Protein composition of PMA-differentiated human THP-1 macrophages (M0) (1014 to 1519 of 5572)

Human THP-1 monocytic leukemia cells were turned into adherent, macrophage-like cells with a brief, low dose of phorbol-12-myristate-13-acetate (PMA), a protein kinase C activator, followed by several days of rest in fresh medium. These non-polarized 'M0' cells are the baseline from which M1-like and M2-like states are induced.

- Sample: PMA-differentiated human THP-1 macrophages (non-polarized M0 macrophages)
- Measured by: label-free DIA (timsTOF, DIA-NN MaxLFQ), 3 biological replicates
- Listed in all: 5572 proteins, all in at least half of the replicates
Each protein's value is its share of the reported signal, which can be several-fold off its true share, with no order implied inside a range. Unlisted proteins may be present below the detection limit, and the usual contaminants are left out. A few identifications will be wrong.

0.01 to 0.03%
ABCD1 (ATP-binding cassette sub-family D member 1); ABCD3 (ATP-binding cassette sub-family D member 3); ABCE1 (ATP-binding cassette sub-family E member 1); ABHD12 (Lysophosphatidylserine lipase ABHD12); ABHD14B (Putative protein-lysine deacylase ABHD14B); ABHD16A (Phosphatidylserine lipase ABHD16A); ACAA1 (3-ketoacyl-CoA thiolase, peroxisomal); ACADS (Short-chain specific acyl-CoA dehydrogenase, mitochondrial); ACIN1 (Apoptotic chromatin condensation inducer in the nucleus).
ACOT8 (Acyl-coenzyme A thioesterase 8); ACSL4 (Long-chain-fatty-acid--CoA ligase 4); ACSS2 (Acetyl-coenzyme A synthetase, cytoplasmic); ACTL6A (Actin-like protein 6A); AGK (Acylglycerol kinase, mitochondrial); AIP (AH receptor-interacting protein); AKR1A1 (Aldo-keto reductase family 1 member A1); ALDH16A1 (Aldehyde dehydrogenase family 16 member A1); AP1G1 (AP-1 complex subunit gamma-1).
AP1M1 (AP-1 complex subunit mu-1); AP1S2 (AP-1 complex subunit sigma-2); AP2A1 (AP-2 complex subunit alpha-1); AP3B1 (AP-3 complex subunit beta-1); APEH (Acylamino-acid-releasing enzyme); ARF4 (ADP-ribosylation factor 4); ARHGEF1 (Rho guanine nucleotide exchange factor 1); ARPC1A (Actin-related protein 2/3 complex subunit 1A); ATAD1 (Outer mitochondrial transmembrane helix translocase).
ATAD3A (ATPase family AAA domain-containing protein 3A); ATG7 (Ubiquitin-like modifier-activating enzyme ATG7); ATOX1 (Copper transport protein ATOX1); ATP13A1 (Endoplasmic reticulum transmembrane helix translocase); ATP6AP1 (V-type proton ATPase subunit S1); ATP6AP2 (Renin receptor); ATP6V0A1 (V-type proton ATPase 116 kDa subunit a 1); ATP6V1C1 (V-type proton ATPase subunit C 1); ATP6V1D (V-type proton ATPase subunit D).
ATP6V1E1 (V-type proton ATPase subunit E 1); BAK1 (Bcl-2 homologous antagonist/killer); BLM (RecQ-like DNA helicase BLM); BOLA2 (BolA-like protein 2); BRI3BP (BRI3-binding protein); BTF3L4 (Transcription factor BTF3 homolog 4); BZW2 (eIF5-mimic protein 1); CAB39 (Calcium-binding protein 39); CAPZA2 (F-actin-capping protein subunit alpha-2).
CARS2 (Probable cysteine--tRNA ligase, mitochondrial); CBFB (Core-binding factor subunit beta); CBX5 (Chromobox protein homolog 5); CCAR1 (Cell division cycle and apoptosis regulator protein 1); CD33 (Myeloid cell surface antigen CD33); CDC5L (Cell division cycle 5-like protein); CIRBP (Cold-inducible RNA-binding protein); CISD1 (CDGSH iron-sulfur domain-containing protein 1); CLIC4 (Chloride intracellular channel protein 4).
CLPP (ATP-dependent Clp protease proteolytic subunit, mitochondrial); CLUH (Clustered mitochondria protein homolog); CMAS (N-acylneuraminate cytidylyltransferase); CNOT3 (CCR4-NOT transcription complex subunit 3); CNP (2',3'-cyclic-nucleotide 3'-phosphodiesterase); COA3 (Cytochrome c oxidase assembly factor 3 homolog, mitochondrial); COASY (Bifunctional coenzyme A synthase); COL6A1 (Collagen alpha-1(VI) chain); COQ9 (Ubiquinone biosynthesis protein COQ9, mitochondrial).
CORO7 (Coronin-7); COX6B1 (Cytochrome c oxidase subunit 6B1); CPNE1 (Copine-1); CPT2 (Carnitine O-palmitoyltransferase 2, mitochondrial); CPVL (Probable serine carboxypeptidase CPVL); CRYZL1 (Quinone oxidoreductase-like protein 1); CSDE1 (Cold shock domain-containing protein E1); CSK (Tyrosine-protein kinase CSK); CSNK2B (Casein kinase II subunit beta).
CSRP1 (Cysteine and glycine-rich protein 1); CSTF2 (Cleavage stimulation factor subunit 2); CTPS1 (CTP synthase 1); CTSH (Pro-cathepsin H); CYB5R1 (NADH-cytochrome b5 reductase 1); CYRIB (CYFIP-related Rac1 interactor B); DBNL (Drebrin-like protein); DBT (Lipoamide acyltransferase component of branched-chain alpha-keto acid dehydrogenase complex, mitochondrial); DCTN2 (Dynactin subunit 2).
DDRGK1 (DDRGK domain-containing protein 1); DDX21 (Nucleolar RNA helicase 2); DDX23 (Probable ATP-dependent RNA helicase DDX23); DDX42 (ATP-dependent RNA helicase DDX42); DDX46 (Probable ATP-dependent RNA helicase DDX46); DDX6 (Probable ATP-dependent RNA helicase DDX6); DENND10 (DENN domain-containing protein 10); DENR (Density-regulated protein); DHCR24 (Delta(24)-sterol reductase).
DHRS4 (Dehydrogenase/reductase SDR family member 4); DNAJB1 (DnaJ homolog subfamily B member 1); DNAJB11 (DnaJ homolog subfamily B member 11); DNPEP (Aspartyl aminopeptidase); DOCK8 (Dedicator of cytokinesis protein 8); DPM3 (Dolichol-phosphate mannosyltransferase subunit 3); DPY30 (Protein dpy-30 homolog); DSTN (Destrin); DUSP23 (Dual specificity protein phosphatase 23).
DUSP3 (Dual specificity protein phosphatase 3); DUT (Deoxyuridine 5'-triphosphate nucleotidohydrolase, mitochondrial); DYNLL1 (Dynein light chain 1, cytoplasmic); DYSF (Dysferlin); EDC4 (Enhancer of mRNA-decapping protein 4); EDF1 (Endothelial differentiation-related factor 1); EEA1 (Early endosome antigen 1); EEF1E1 (Eukaryotic translation elongation factor 1 epsilon-1); EHD4 (EH domain-containing protein 4).
EIF2B1 (Translation initiation factor eIF2B subunit alpha); EIF3A (Eukaryotic translation initiation factor 3 subunit A); EIF3B (Eukaryotic translation initiation factor 3 subunit B); EIF3D (Eukaryotic translation initiation factor 3 subunit D); EIF3E (Eukaryotic translation initiation factor 3 subunit E); EIF3G (Eukaryotic translation initiation factor 3 subunit G); EIF3H (Eukaryotic translation initiation factor 3 subunit H); EIF3L (Eukaryotic translation initiation factor 3 subunit L); EIF4B (Eukaryotic translation initiation factor 4B).
EIF4E (Eukaryotic translation initiation factor 4E); EIF4H (Eukaryotic translation initiation factor 4H); ELOC (Elongin-C); EMC1 (ER membrane protein complex subunit 1); EMD (Emerin); EML4 (Echinoderm microtubule-associated protein-like 4); ERGIC3 (Endoplasmic reticulum-Golgi intermediate compartment protein 3); ERLIN2 (Erlin-2); ERO1A (ERO1-like protein alpha).
ESYT2 (Extended synaptotagmin-2); EVI2B (Protein EVI2B); FAHD1 (Oxaloacetate tautomerase FAHD1, mitochondrial); FEN1 (Flap endonuclease 1); FKBP4 (Peptidyl-prolyl cis-trans isomerase FKBP4); FUCA1 (Tissue alpha-L-fucosidase); FUNDC2 (FUN14 domain-containing protein 2); FXR1 (RNA-binding protein FXR1); G3BP1 (Ras GTPase-activating protein-binding protein 1).
GART (Trifunctional purine biosynthetic protein adenosine-3); GCN1 (Stalled ribosome sensor GCN1); GDI1 (Rab GDP dissociation inhibitor alpha); GFM1 (Elongation factor G, mitochondrial); GGA3 (ADP-ribosylation factor-binding protein GGA3); GGCT (Gamma-glutamylcyclotransferase); GLA (Alpha-galactosidase A); GLB1 (Beta-galactosidase); GLOD4 (Glyoxalase domain-containing protein 4).
GRHPR (Glyoxylate reductase/hydroxypyruvate reductase); GRIPAP1 (GRIP1-associated protein 1); GRN (Progranulin); GRPEL1 (GrpE protein homolog 1, mitochondrial); GSPT1 (Eukaryotic peptide chain release factor GTP-binding subunit ERF3A); GSTK1 (Glutathione S-transferase kappa 1); GUSB (Beta-glucuronidase); GYG1 (Glycogenin-1); H6PD (GDH/6PGL endoplasmic bifunctional protein).
HAGH (Hydroxyacylglutathione hydrolase, mitochondrial); HCLS1 (Hematopoietic lineage cell-specific protein); HEBP1 (Heme-binding protein 1); HIBADH (3-hydroxyisobutyrate dehydrogenase, mitochondrial); HIBCH (3-hydroxyisobutyryl-CoA hydrolase, mitochondrial); HK2 (Hexokinase-2); HMOX1 (Heme oxygenase 1); HNRNPA0 (Heterogeneous nuclear ribonucleoprotein A0); HNRNPF (Heterogeneous nuclear ribonucleoprotein F).
HSD17B11 (Estradiol 17-beta-dehydrogenase 11); ICAM3 (Intercellular adhesion molecule 3); IFI16 (Gamma-interferon-inducible protein 16); IL1RN (Interleukin-1 receptor antagonist protein); ILKAP (Integrin-linked kinase-associated serine/threonine phosphatase 2C); IMPA1 (Inositol monophosphatase 1); IMPDH2 (Inosine-5'-monophosphate dehydrogenase 2); IRGQ (Immunity-related GTPase family Q protein); ISOC2 (Isochorismatase domain-containing protein 2).
IST1 (IST1 homolog); ITGA5 (Integrin alpha-5); ITGAM (Integrin alpha-M); ITPA (Inosine triphosphate pyrophosphatase); KCTD12 (BTB/POZ domain-containing protein KCTD12); KPNA3 (Importin subunit alpha-4); KPNA4 (Importin subunit alpha-3); LAMTOR2 (Ragulator complex protein LAMTOR2); LAP3 (Cytosol aminopeptidase).
LEMD2 (LEM domain-containing protein 2); LETM1 (Mitochondrial proton/calcium exchanger protein); LGALS9 (Galectin-9); LRP1 (Prolow-density lipoprotein receptor-related protein 1); LRPAP1 (Alpha-2-macroglobulin receptor-associated protein); LRRC40 (Leucine-rich repeat-containing protein 40); LRRC47 (Leucine-rich repeat-containing protein 47); LUC7L2 (Putative RNA-binding protein Luc7-like 2); LYN (Tyrosine-protein kinase Lyn).
LYPLA2 (Acyl-protein thioesterase 2); LYZ (Lysozyme C); MAP1S (Microtubule-associated protein 1S); MAT2A (S-adenosylmethionine synthase isoform type-2); MATR3 (Matrin-3); MBNL1 (Muscleblind-like protein 1); MCFD2 (Multiple coagulation factor deficiency protein 2); MCU (Calcium uniporter protein, mitochondrial); MIX23 (Protein MIX23).
MLYCD (Malonyl-CoA decarboxylase, mitochondrial); MMP9 (Matrix metalloproteinase-9); MOB1B/MOB1A (MOB kinase activator 1B); MOGS (Mannosyl-oligosaccharide glucosidase); MPC1 (Mitochondrial pyruvate carrier 1); MPC2 (Mitochondrial pyruvate carrier 2); MT-CO1 (Cytochrome c oxidase subunit 1); MTA2 (Metastasis-associated protein MTA2); MTCH1 (Mitochondrial carrier homolog 1).
MTDH (Protein LYRIC); MTPN (Myotrophin); MVD (Diphosphomevalonate decarboxylase); MYCBP (c-Myc-binding protein); MYO1F (Unconventional myosin-If); NAMPT (Nicotinamide phosphoribosyltransferase); NAP1L4 (Nucleosome assembly protein 1-like 4); NASP (Nuclear autoantigenic sperm protein); NAT10 (RNA cytidine acetyltransferase).
NCKAP1L (Nck-associated protein 1-like); NDUFA8 (NADH dehydrogenase [ubiquinone] 1 alpha subcomplex subunit 8); NDUFA9 (NADH dehydrogenase [ubiquinone] 1 alpha subcomplex subunit 9, mitochondrial); NDUFAB1 (Acyl carrier protein, mitochondrial); NDUFB10 (NADH dehydrogenase [ubiquinone] 1 beta subcomplex subunit 10); NDUFB11 (NADH dehydrogenase [ubiquinone] 1 beta subcomplex subunit 11, mitochondrial); NDUFB3 (NADH dehydrogenase [ubiquinone] 1 beta subcomplex subunit 3); NDUFC2 (NADH dehydrogenase [ubiquinone] 1 subunit C2); NDUFS2 (NADH dehydrogenase [ubiquinone] iron-sulfur protein 2, mitochondrial).
NDUFS3 (NADH dehydrogenase [ubiquinone] iron-sulfur protein 3, mitochondrial); NDUFS4 (NADH dehydrogenase [ubiquinone] iron-sulfur protein 4, mitochondrial); NDUFS5 (NADH dehydrogenase [ubiquinone] iron-sulfur protein 5); NEDD8 (Ubiquitin-like protein NEDD8); NES (Nestin); NEU1 (Sialidase-1); NHP2 (H/ACA ribonucleoprotein complex subunit 2); NIPSNAP3A (Protein NipSnap homolog 3A); NIT1 (Deaminated glutathione amidase).
NIT2 (Omega-amidase NIT2); NMT1 (Glycylpeptide N-tetradecanoyltransferase 1); NOP58 (Nucleolar protein 58); NPC1 (NPC intracellular cholesterol transporter 1); NPTN (Neuroplastin); NRAS (GTPase NRas); NSUN2 (RNA cytosine C(5)-methyltransferase NSUN2); NUP210 (Nuclear pore membrane glycoprotein 210); OSTF1 (Osteoclast-stimulating factor 1).
OTUB1 (Ubiquitin thioesterase OTUB1); P2RX4 (P2X purinoceptor 4); PABPN1 (Polyadenylate-binding protein 2); PAFAH1B2 (Platelet-activating factor acetylhydrolase IB subunit alpha2); PARVG (Gamma-parvin); PCNA (Proliferating cell nuclear antigen); PDHX (Pyruvate dehydrogenase protein X component, mitochondrial); PDLIM7 (PDZ and LIM domain protein 7); PECAM1 (Platelet endothelial cell adhesion molecule).
PEPD (Xaa-Pro dipeptidase); PEX14 (Peroxisomal membrane protein PEX14); PFDN1 (Prefoldin subunit 1); PFDN5 (Prefoldin subunit 5); PGP (Glycerol-3-phosphate phosphatase); PHGDH (D-3-phosphoglycerate dehydrogenase); PLAUR (Urokinase plasminogen activator surface receptor); PLBD2 (Putative phospholipase B-like 2); PLCB2 (1-phosphatidylinositol 4,5-bisphosphate phosphodiesterase beta-2).
PLEK (Pleckstrin); PLS1 (Plastin-1); PML (Protein PML); PMPCA (Mitochondrial-processing peptidase subunit alpha); PNN (Pinin); PNPT1 (Polyribonucleotide nucleotidyltransferase 1, mitochondrial); PPME1 (Protein phosphatase methylesterase 1); PPP1R7 (Protein phosphatase 1 regulatory subunit 7); PRCP (Lysosomal Pro-X carboxypeptidase).
PRKAR2A (cAMP-dependent protein kinase type II-alpha regulatory subunit); PRPF40A (Pre-mRNA-processing factor 40 homolog A); PRPF6 (Pre-mRNA-processing factor 6); PRPF8 (Pre-mRNA-processing-splicing factor 8); PSAT1 (Phosphoserine aminotransferase); PSPC1 (Paraspeckle component 1); PTGES2 (Prostaglandin E synthase 2); PTMS (Parathymosin); PTPN1 (Tyrosine-protein phosphatase non-receptor type 1).
PTPN23 (Tyrosine-protein phosphatase non-receptor type 23); PUF60 (Poly(U)-binding-splicing factor PUF60); PYGB (Glycogen phosphorylase, brain form); QARS1 (Glutamine--tRNA ligase); QDPR (Dihydropteridine reductase); RAB10 (Ras-related protein Rab-10); RAB18 (Ras-related protein Rab-18); RAB27A (Ras-related protein Rab-27A); RAB5B (Ras-related protein Rab-5B).
RAB9A (Ras-related protein Rab-9A); RAD23A (UV excision repair protein RAD23 homolog A); RALB (Ras-related protein Ral-B); RBM14 (RNA-binding protein 14); RBM25 (RNA-binding protein 25); RBX1 (E3 ubiquitin-protein ligase RBX1); RCN1 (Reticulocalbin-1); RECQL (ATP-dependent DNA helicase Q1); RNASET2 (Ribonuclease T2).
RNPS1 (RNA-binding protein with serine-rich domain 1); RPL32 (Large ribosomal subunit protein eL32); RRBP1 (Ribosome-binding protein 1); RSU1 (Ras suppressor protein 1); RTCA (RNA 3'-terminal phosphate cyclase); SACM1L (Phosphatidylinositol-3-phosphatase SAC1); SAE1 (SUMO-activating enzyme subunit 1); SAMM50 (Sorting and assembly machinery component 50 homolog); SARS1 (Serine--tRNA ligase, cytoplasmic).
SART1 (U4/U6.U5 tri-snRNP-associated protein 1); SCAMP2 (Secretory carrier-associated membrane protein 2); SDF2L1 (Stromal cell-derived factor 2-like protein 1); SEC23B (Protein transport protein Sec23B); SEC23IP (SEC23-interacting protein); SEC24C (Protein transport protein Sec24C); SEC62 (Translocation protein SEC62); SEPTIN11 (Septin-11); SEPTIN2 (Septin-2).
SEPTIN7 (Septin-7); SERPINB1 (Leukocyte elastase inhibitor); SERPINB6 (Serpin B6); SERPINB8 (Serpin B8); SF3A1 (Splicing factor 3A subunit 1); SF3B4 (Splicing factor 3B subunit 4); SGPL1 (Sphingosine-1-phosphate lyase 1); SGSH (N-sulphoglucosamine sulphohydrolase); SGTA (Small glutamine-rich tetratricopeptide repeat-containing protein alpha).
SH3BP1 (SH3 domain-binding protein 1); SH3GLB1 (Endophilin-B1); SIAE (Sialate O-acetylesterase); SIGMAR1 (Sigma non-opioid intracellular receptor 1); SLC16A3 (Monocarboxylate transporter 4); SLC17A5 (Sialin); SLC25A13 (Electrogenic aspartate/glutamate antiporter SLC25A13, mitochondrial); SLC25A4 (ADP/ATP translocase 1); SLC35A4 (SLC35A4 upstream open reading frame protein).
SLIRP (SRA stem-loop-interacting RNA-binding protein, mitochondrial); SMARCC2 (SWI/SNF complex subunit SMARCC2); SMC1A (Structural maintenance of chromosomes protein 1A); SMS (Spermine synthase); SNRPA1 (U2 small nuclear ribonucleoprotein A'); SNRPB (Small nuclear ribonucleoprotein-associated proteins B and B'); SNRPB2 (U2 small nuclear ribonucleoprotein B''); SNRPE (Small nuclear ribonucleoprotein E); SNX1 (Sorting nexin-1).
SNX6 (Sorting nexin-6); SPN (Leukosialin); SRP68 (Signal recognition particle subunit SRP68); SRP72 (Signal recognition particle subunit SRP72); SRRM2 (Serine/arginine repetitive matrix protein 2); SRSF11 (Serine/arginine-rich splicing factor 11); STMN1 (Stathmin); STOML2 (Stomatin-like protein 2, mitochondrial); STX7 (Syntaxin-7).
SUPT16H (FACT complex subunit SPT16); SURF4 (Surfeit locus protein 4); SYP (Synaptophysin); SYPL1 (Synaptophysin-like protein 1); TAP2 (Antigen peptide transporter 2); TARS1 (Threonine--tRNA ligase 1, cytoplasmic); TCERG1 (Transcription elongation regulator 1); TECR (Very-long-chain enoyl-CoA reductase); TEX10 (Testis-expressed protein 10).
TFAM (Transcription factor A, mitochondrial); TFG (Protein TFG); TGM2 (Protein-glutamine gamma-glutamyltransferase 2); TIAL1 (Nucleolysin TIAR); TIMM44 (Mitochondrial import inner membrane translocase subunit TIM44); TIPRL (TIP41-like protein); TM9SF2 (Transmembrane 9 superfamily member 2); TMED7 (Transmembrane emp24 domain-containing protein 7); TMEM104 (Transmembrane protein 104).
TMT1A (Thiol S-methyltransferase TMT1A); TNPO1 (Transportin-1); TNS3 (Tensin-3); TOMM5 (Mitochondrial import receptor subunit TOM5 homolog); TOR1AIP1 (Torsin-1A-interacting protein 1); TOR1AIP2 (Torsin-1A-interacting protein 2); TRAPPC3 (Trafficking protein particle complex subunit 3); TTLL12 (Tubulin--tyrosine ligase-like protein 12); TUBG1 (Tubulin gamma-1 chain).
TWF2 (Twinfilin-2); UAP1L1 (UDP-N-acetylhexosamine pyrophosphorylase-like protein 1); UBAP2L (Ubiquitin-associated protein 2-like); UBE2M (NEDD8-conjugating enzyme Ubc12); UBL4A (Ubiquitin-like protein 4A); UBQLN1 (Ubiquilin-1); UBXN1 (UBX domain-containing protein 1); UCHL5 (Ubiquitin carboxyl-terminal hydrolase isozyme L5); UFM1 (Ubiquitin-fold modifier 1).
USP39 (Ubiquitin carboxyl-terminal hydrolase 39); USP5 (Ubiquitin carboxyl-terminal hydrolase 5); VAMP7 (Vesicle-associated membrane protein 7); VARS1 (Valine--tRNA ligase); VBP1 (Prefoldin subunit 3); VCL (Vinculin); WASF2 (Actin-binding protein WASF2); WDR26 (WD repeat-containing protein 26); WDR77 (Methylosome protein WDR77).
XPNPEP1 (Xaa-Pro aminopeptidase 1); YWHAH (14-3-3 protein eta).

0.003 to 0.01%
ABI1 (Abl interactor 1); ACAD8 (Isobutyryl-CoA dehydrogenase, mitochondrial); ACTR1A (Alpha-centractin); AGPAT2 (1-acyl-sn-glycerol-3-phosphate acyltransferase beta); AGPS (Alkyldihydroxyacetonephosphate synthase, peroxisomal); AK1 (Adenylate kinase isoenzyme 1); ALDH5A1 (Succinate-semialdehyde dehydrogenase, mitochondrial); ATG9A (Autophagy-related protein 9A); ATL3 (Atlastin-3); ATXN2L (Ataxin-2-like protein); BLMH (Bleomycin hydrolase); BLVRA (Biliverdin reductase A); BPNT1 (3'(2'),5'-bisphosphate nucleotidase 1); BTF3 (Transcription factor BTF3); CD14 (Monocyte differentiation antigen CD14); CDK5RAP3 (CDK5 regulatory subunit-associated protein 3); CELF2 (CUGBP Elav-like family member 2).
CFAP20 (Cilia- and flagella-associated protein 20); CHID1 (Chitinase domain-containing protein 1); CHMP4B (Charged multivesicular body protein 4b); CPSF7 (Cleavage and polyadenylation specificity factor subunit 7); CSNK2A2 (Casein kinase II subunit alpha'); CSTF3 (Cleavage stimulation factor subunit 3); CUL4A (Cullin-4A); DIS3 (Exosome complex exonuclease RRP44); DNAJC11 (DnaJ homolog subfamily C member 11); DPYSL3 (Dihydropyrimidinase-related protein 3); DYNLRB1 (Dynein light chain roadblock-type 1); ECI2 (Enoyl-CoA delta isomerase 2); EIF3M (Eukaryotic translation initiation factor 3 subunit M); EIF4G2 (Eukaryotic translation initiation factor 4 gamma 2); EMC3 (ER membrane protein complex subunit 3); FAF2 (FAS-associated factor 2); FARSA (Phenylalanine--tRNA ligase alpha subunit).
FMNL1 (Formin-like protein 1); FUBP3 (Far upstream element-binding protein 3); FUCA2 (Plasma alpha-L-fucosidase); GBE1 (1,4-alpha-glucan-branching enzyme); GID8 (Glucose-induced degradation protein 8 homolog); GMPS (GMP synthase [glutamine-hydrolyzing]); GNL3 (Guanine nucleotide-binding protein-like 3); GPX4 (Phospholipid hydroperoxide glutathione peroxidase GPX4); KGD4 (Alpha-ketoglutarate dehydrogenase component 4); KPNA6 (Importin subunit alpha-7); KYNU (Kynureninase); LARS1 (Leucine--tRNA ligase, cytoplasmic); LIMS1 (LIM and senescent cell antigen-like-containing domain protein 1); MAPK14 (Mitogen-activated protein kinase 14); MARCKS (Myristoylated alanine-rich C-kinase substrate); MFSD1 (Lysosomal dipeptide transporter MFSD1); MICOS13 (MICOS complex subunit MIC13).
MRPS22 (Small ribosomal subunit protein mS22); MT-ND5 (NADH-ubiquinone oxidoreductase chain 5); NAA15 (N-alpha-acetyltransferase 15, NatA auxiliary subunit); NAXD (ATP-dependent (S)-NAD(P)H-hydrate dehydratase); NCBP1 (Nuclear cap-binding protein subunit 1); NCF2 (Neutrophil cytosol factor 2); NDUFB8 (NADH dehydrogenase [ubiquinone] 1 beta subcomplex subunit 8, mitochondrial); NDUFS7 (NADH dehydrogenase [ubiquinone] iron-sulfur protein 7, mitochondrial); NUDT3 (Diphosphoinositol polyphosphate phosphohydrolase 1); OXCT1 (Succinyl-CoA:3-ketoacid coenzyme A transferase 1, mitochondrial); P3H1 (Prolyl 3-hydroxylase 1); P4HA1 (Prolyl 4-hydroxylase subunit alpha-1); PDCD10 (Programmed cell death protein 10); PDCD4 (Programmed cell death protein 4); PGM3 (Phosphoacetylglucosamine mutase); PITRM1 (Presequence protease, mitochondrial); PLGRKT (Plasminogen receptor (KT)).
PLPBP (Pyridoxal phosphate homeostasis protein); PRKACA (cAMP-dependent protein kinase catalytic subunit alpha); PRPF3 (U4/U6 small nuclear ribonucleoprotein Prp3); PSMD9 (26S proteasome non-ATPase regulatory subunit 9); PTER (N-acetyltaurine hydrolase); PURB (Transcriptional regulator protein Pur-beta); RAB13 (Ras-related protein Rab-13); RABGGTA (Geranylgeranyl transferase type-2 subunit alpha); RABL3 (Rab-like protein 3); RNF40 (E3 ubiquitin-protein ligase BRE1B); RO60 (RNA-binding protein RO60); RPA1 (Replication protein A 70 kDa DNA-binding subunit); RPE (Ribulose-phosphate 3-epimerase); RRAGC (Ras-related GTP-binding protein C); RRP9 (U3 small nucleolar RNA-interacting protein 2); SART3 (Spliceosome associated factor 3, U4/U6 recycling protein); SDSL (Serine dehydratase-like).
SEPTIN9 (Septin-9); SF3A3 (Splicing factor 3A subunit 3); SNX9 (Sorting nexin-9); STK24 (Serine/threonine-protein kinase 24); STX12 (Syntaxin-12); STXBP2 (Syntaxin-binding protein 2); TARDBP (TAR DNA-binding protein 43); THOP1 (Thimet oligopeptidase); TMED2 (Transmembrane emp24 domain-containing protein 2); TMEM97 (Sigma intracellular receptor 2); TOM1 (Target of Myb1 membrane trafficking protein); TOMM70 (Mitochondrial import receptor subunit TOM70); TOP2B (DNA topoisomerase 2-beta); TRA2A (Transformer-2 protein homolog alpha); TSNAX (Translin-associated protein X); TXNL1 (Thioredoxin-like protein 1); UFD1 (Ubiquitin recognition factor in ER-associated degradation protein 1).
UPF1 (Regulator of nonsense transcripts 1); VKORC1L1 (Vitamin K epoxide reductase complex subunit 1-like protein 1); VPS33A (Vacuolar protein sorting-associated protein 33A); XPC (DNA repair protein complementing XP-C cells); XRN2 (5'-3' exoribonuclease 2); ZFR (Zinc finger RNA-binding protein).